**BRD8, Bromodomain-containing protein 8 in Homo sapiens (entries 1 to 197 of 395)**

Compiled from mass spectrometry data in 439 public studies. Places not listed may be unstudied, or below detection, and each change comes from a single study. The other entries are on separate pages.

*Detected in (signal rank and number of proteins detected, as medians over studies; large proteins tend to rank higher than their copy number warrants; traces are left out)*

* testis | #440 of 5700 (1 study)
* colon cancer cells | #700 of 6100 (1 study)
* nasal secretions | #500 of 1400 (1 study)
* diffuse intrinsic pontine glioma cells | #720 of 2600 (1 study)
* RC-K8 cells | #1300 of 7800 (1 study)
* pelvis | #1200 of 5400 (1 study)
* KM12 cells | #1400 of 6700 (1 study)
* NALM-6 cells | #1700 of 8100 (1 study)
* Flp-In T-REx 293 cells | #1700 of 8300 (1 study)
* MEL202 R625G-DEG cells | #1700 of 7900 (1 study)
* embryoid bodies | #1600 of 7200 (1 study)
* LM2 cells | #1700 of 7100 (1 study)
* 1BR3-hTERT cells | #1900 of 7400 (1 study)
* skin-derived mast cells | #1400 of 4100 (1 study)
* KBM-7 cells | #2000 of 7500 (1 study)
* pelvis bone marrow | #1800 of 5500 (1 study)
* OCI-Ly1 cells | #2300 of 7900 (1 study)
* K029A cells | #2100 of 6600 (1 study)
* T-ALL cells | #2200 of 7500 (1 study)
* soleus muscle | #1900 of 5800 (1 study)
* LS180 cells | #2800 of 11000 (1 study)
* HEL cells | #2100 of 5500 (1 study)
* iPSC-derived neural cells | #2600 of 8300 (1 study)
* cultured breast cell line | #2400 of 6900 (1 study)
* NCI-H660 cells | #2900 of 9500 (1 study)
* A549-hACE2 cells | #2500 of 6700 (1 study)
* trophectoderm-like cells | #2900 of 8600 (1 study)
* A549-hACE2 cells (Homo sapiens with Severe acute respiratory syndrome coronavirus 2) | #2600 of 6700 (1 study)
* LNCaP AI cells | #2600 of 6700 (1 study)
* Ewing sarcoma cells | #2800 of 7300 (1 study)
* SEM cells | #2900 of 8100 (1 study)
* MCF7 and T47D cells | #2800 of 7400 (1 study)
* HT-1080 cells | #3000 of 8200 (3 studies, 1900 to 4100)
* 22Rv1 cells | #2600 of 6000 (3 studies, 2100 to 2800)
* foreskin fibroblasts | #2900 of 7200 (1 study)
* mammary epithelial and breast cancer cell lines | #2200 of 4300 (1 study)
* HEK293T cells (Homo sapiens with Severe acute respiratory syndrome coronavirus 2) | #2500 of 5200 (1 study)
* SK-BR-3 cells | #2600 of 5700 (2 studies, 1700 to 3500)
* NT2-D1 cells | #2400 of 4800 (1 study)
* A549 cells (Homo sapiens with Simian adenovirus Y25 with Severe acute respiratory syndrome coronavirus 2) | #2800 of 6400 (1 study)
* iPSC-derived neuronal cells | #3100 of 7600 (1 study)
* Kasumi-1 cells | #2300 of 4200 (3 studies, 1700 to 3300)
* HCT116 cells | #3000 of 7200 (13 studies, middle half 2700 to 4300)
* VCaP cells | #2800 of 6300 (2 studies)
* HEK293T cells | #3000 of 7100 (21 studies, middle half 2600 to 3500)
* melanoma cells | #3100 of 7400 (1 study)
* N/TERT-1 keratinocytes | #3000 of 6900 (1 study)
* umbilical vein endothelial cells | #3000 of 6700 (1 study)
* HMC3 cells | #3300 of 8100 (2 studies, 3100 to 3500)
* Jurkat cells | #3200 of 7500 (7 studies, 2800 to 4800)
* TIG-3 cells | #3000 of 6700 (1 study)
* NCI-H929 cells | #3400 of 8500 (1 study)
* 1321N1 cells | #3800 of 11000 (1 study)
* thymus | #2000 of 3100 (1 study)
* K562 cells | #2900 of 6200 (17 studies, middle half 2000 to 4000)
* COR-L24 cells | #3400 of 8500 (1 study)
* CD4+ T cells | #3300 of 7700 (2 studies, 2600 to 4000)
* MCF-7 cells | #3100 of 6900 (15 studies, middle half 2700 to 3500)
* U937 cells | #2900 of 5800 (3 studies, 2600 to 3900)
* U2OS cells | #3300 of 7500 (8 studies, middle half 2800 to 4100)
* OCI-AML3 cells | #2500 of 4500 (2 studies, 1700 to 3400)
* Flp-In 293 cells | #3300 of 7700 (1 study)
* pericytes (Homo sapiens with Severe acute respiratory syndrome coronavirus 2) | #3100 of 6500 (1 study)
* ovarian clear cell carcinoma cells | #3000 of 6100 (1 study)
* HFFF-TERT fibroblasts (Homo sapiens with Human betaherpesvirus 5) | #3200 of 7000 (2 studies, 3100 to 3300)
* OVCAR-8 cells | #3000 of 6300 (2 studies, 2300 to 3800)
* stem cell-derived cerebral organoids | #2900 of 5600 (1 study)
* A375 cells | #3200 of 6800 (7 studies, 2200 to 5200)
* A549-ACE2 cells | #2900 of 5700 (2 studies, 2700 to 3100)
* T-REx-293 cells | #3200 of 7100 (2 studies, 3000 to 3500)
* medulloblastoma | #3400 of 7700 (2 studies, 3000 to 3700)
* KYSE-270 cells | #3500 of 8300 (1 study)
* ARPE-19 cells | #3500 of 8300 (1 study)
* cancer cell lines | #3300 of 6900 (2 studies, 2700 to 3800)
* MOLT-4 cells | #3100 of 6100 (1 study)
* iPSC-derived cardiomyocytes | #3700 of 8800 (2 studies, 3300 to 4100)
* HEK293 cells | #3300 of 7100 (28 studies, middle half 3100 to 4100)
* CD34+ hematopoietic stem/progenitor cells | #3300 of 7000 (1 study)
* LNCaP cells | #3300 of 6700 (3 studies, 2900 to 4000)
* JJN-3 cells | #3700 of 8400 (1 study)
* pericytes (Homo sapiens with Human immunodeficiency virus 1 with Severe acute respiratory syndrome coronavirus 2) | #3200 of 6500 (1 study)
* SK-N-BE(2) cells | #3100 of 6000 (1 study)
* GP2d cells | #3200 of 6200 (1 study)
* Burkitt lymphoma tumor | #2800 of 4900 (1 study)
* NLF cells | #2400 of 3600 (1 study)
* giant cell tumor of bone cells | #3400 of 7000 (1 study)
* lymphoma cell lines | #3900 of 9100 (1 study)
* cultured cancer cells | #3700 of 8300 (1 study)
* MNT-1 cells | #2400 of 3600 (1 study)
* MIA PaCa-2 cells | #3300 of 6500 (6 studies, 3000 to 4800)
* mobilized peripheral blood CD34+ cells | #3700 of 8300 (1 study)
* SK-MEL-28 cells | #4200 of 11000 (1 study)
* THP-1 cells | #3200 of 6000 (8 studies, middle half 3100 to 3600)
* DAOY cells | #3400 of 7000 (1 study)
* kidney tubular epithelial cells | #3900 of 9200 (1 study)
* HEL92.1.7 cells | #3100 of 5800 (1 study)
* induced pluripotent stem cells | #3600 of 7800 (11 studies, middle half 3000 to 4600)
* RKO cells | #3500 of 7300 (3 studies, 2200 to 4100)
* A549-ACE2 cells (Homo sapiens with Severe acute respiratory syndrome coronavirus 2) | #3100 of 5700 (2 studies, 2900 to 3300)
* HEK293 Flp-In cells | #3800 of 8400 (1 study)
* Huh7 cells | #3600 of 7600 (7 studies, 2900 to 5200)
* medulloblastoma tumor | #3800 of 8300 (1 study)
* BT-549 cells | #3500 of 7000 (3 studies, 3300 to 3700)
* JeKo-1 cells | #3100 of 5500 (1 study)
* RS4;11 cells | #3200 of 5800 (1 study)
* MDA-MB-468 cells | #3400 of 6700 (3 studies, 3400 to 3600)
* OCI-AML2 cells | #3300 of 6100 (1 study)
* NB4 cells | #3200 of 6000 (1 study)
* A549 cells (Homo sapiens with Influenza A virus) | #3900 of 8600 (3 studies, 2900 to 5500)
* SIG-M5 cells | #3200 of 5800 (1 study)
* BeWo b30 cells | #2700 of 4000 (1 study)
* HaCaT cells (Homo sapiens with Human alphaherpesvirus 1) | #3200 of 5800 (1 study)
* ME-1 cells | #3200 of 5800 (1 study)
* SNU-C5 cells | #3800 of 8000 (1 study)
* neural stem cells | #3900 of 8400 (2 studies, 3600 to 4100)
* OCI-AML5 cells | #3200 of 5900 (1 study)
* embryonic stem cells | #3600 of 7200 (5 studies, 2200 to 4500)
* SNU-C5 cells (Homo sapiens with Escherichia coli) | #4000 of 9100 (1 study)
* LS1034 cells | #3800 of 7900 (1 study)
* A549 cells | #3600 of 7400 (16 studies, middle half 3400 to 4400)
* PANC-1 cells | #3800 of 7800 (3 studies, 3700 to 4200)
* BT-474 cells | #3300 of 6100 (3 studies, 3100 to 4700)
* HepG2 cells | #3900 of 8200 (9 studies, middle half 3200 to 4900)
* TEX cells | #3500 of 6800 (1 study)
* dermal microvascular endothelial cells | #3500 of 6700 (2 studies, 2600 to 4400)
* HaCaT cells | #3900 of 8400 (3 studies, 3300 to 5400)
* NB1 cells | #3900 of 8300 (2 studies, 3000 to 4900)
* naive T cells | #3200 of 5400 (1 study)
* cervical squamous cell carcinoma cells | #3400 of 6300 (1 study)
* MDA-MB-231-LM2 cells | #3200 of 5600 (1 study)
* Ishikawa cells | #3500 of 6800 (1 study)
* urothelial cells | #3700 of 7500 (1 study)
* SD-1 cells | #3300 of 5700 (1 study)
* GAMG cells | #3700 of 7400 (1 study)
* fibroblasts (Homo sapiens with Murine respirovirus) | #3700 of 7300 (1 study)
* fibroblasts | #3700 of 7300 (3 studies, 3300 to 4000)
* nasal mucosa | #2700 of 4000 (1 study)
* osteosarcoma cells | #3700 of 7100 (1 study)
* urothelial cells (Homo sapiens with BK polyomavirus) | #3800 of 7500 (1 study)
* SUM159PT cells | #3500 of 6400 (3 studies, 2400 to 4200)
* renal proximal tubular epithelial cells | #3800 of 7500 (1 study)
* Ramos cells | #3600 of 6700 (2 studies, 3300 to 3800)
* T47D cells | #3300 of 5700 (4 studies, 3000 to 4000)
* fibroblasts (Homo sapiens with Human betaherpesvirus 5) | #3600 of 6900 (1 study)
* AML cells | #3300 of 5700 (3 studies, 3100 to 3500)
* A673 cells | #3500 of 6300 (1 study)
* SaOS-2 cells | #3700 of 7000 (1 study)
* leukemic stem/progenitor cells | #3900 of 7800 (1 study)
* HAP1 cells | #3700 of 7200 (8 studies, middle half 3200 to 4300)
* Caco-2 cells | #3600 of 6800 (3 studies, 910 to 4500)
* iPSC-derived microglia | #3500 of 6500 (1 study)
* SNU-423 cells | #3600 of 6600 (1 study)
* renal proximal tubular epithelial cells (Homo sapiens with BK polyomavirus) | #3800 of 7500 (1 study)
* PLB-985 cells | #3400 of 5900 (1 study)
* TT cells | #4000 of 8100 (1 study)
* HFFF-TERT fibroblasts (Homo sapiens with human cytomegalovirus) | #3800 of 7300 (1 study)
* PC-3 cells | #3800 of 7500 (3 studies, 3700 to 4100)
* neural progenitor cells | #3800 of 7300 (3 studies, 2100 to 4200)
* prostate cancer cells | #4400 of 9600 (1 study)
* lentoid bodies | #4200 of 8700 (1 study)
* H460 cells | #3600 of 6500 (1 study)
* memory T cells | #3300 of 5500 (1 study)
* BT40 cells | #3100 of 4600 (1 study)
* gastric cancer cell lines | #3900 of 7500 (1 study)
* hTERT RPE-1 cells | #4000 of 7800 (2 studies, 3200 to 4900)
* MRC-5 cells | #3500 of 5900 (1 study)
* A549 cells (Homo sapiens with Human adenovirus C serotype 5) | #3400 of 5600 (1 study)
* Hs 578T cells | #3400 of 5500 (1 study)
* T24 cells | #4000 of 7700 (2 studies, 2900 to 5100)
* SH-SY5Y cells | #4000 of 7500 (11 studies, middle half 3800 to 4100)
* EOL-1 cells | #3500 of 5900 (1 study)
* MDA-MB-231 cells | #3700 of 6400 (14 studies, middle half 3100 to 4200)
* Mono-Mac-6 cells | #3600 of 6000 (1 study)
* 293T cells | #4000 of 7600 (1 study)
* MRC-5 cells (Homo sapiens with Simian adenovirus Y25 with Severe acute respiratory syndrome coronavirus 2) | #3600 of 5900 (1 study)
* SU.86.86 cells | #4100 of 7900 (1 study)
* VL-17A cells | #3600 of 6100 (1 study)
* tumor pericytes | #3500 of 5600 (1 study)
* D283 Med cells | #4500 of 9600 (1 study)
* Huh7 cells (Homo sapiens with MERS coronavirus) | #3900 of 6900 (1 study)
* KG-1 cells | #3600 of 6000 (1 study)
* bone marrow plasma cells | #3600 of 5900 (1 study)
* peripheral blood mononuclear cells | #3600 of 6100 (4 studies, 3000 to 4600)
* bone marrow mesenchymal stem cells | #3900 of 7100 (1 study)
* BT-20 cells | #4200 of 8100 (1 study)
* SK-MEL-147 cells | #4200 of 8000 (1 study)
* Merkel cell carcinoma xenograft tumor (Homo sapiens with Mus musculus) | #4900 of 11000 (1 study)
* pericytes | #3800 of 6500 (1 study)
* SW620 cells | #3900 of 6800 (3 studies, 3800 to 4700)
* 293T cells (Homo sapiens with Severe acute respiratory syndrome coronavirus 2) | #4100 of 7600 (1 study)
* differentiated neural progenitor cells | #3700 of 5900 (1 study)
* Huh7 cells (Homo sapiens with Severe acute respiratory syndrome coronavirus 2) | #4100 of 7600 (1 study)
* CD4+CCR6+ T cells | #3400 of 5000 (1 study)
* DU145 cells | #3700 of 6000 (1 study)
* SW1463 cells | #4400 of 8600 (1 study)
* PL-21 cells | #3600 of 5700 (1 study)
* skin tumor | #3800 of 6500 (1 study)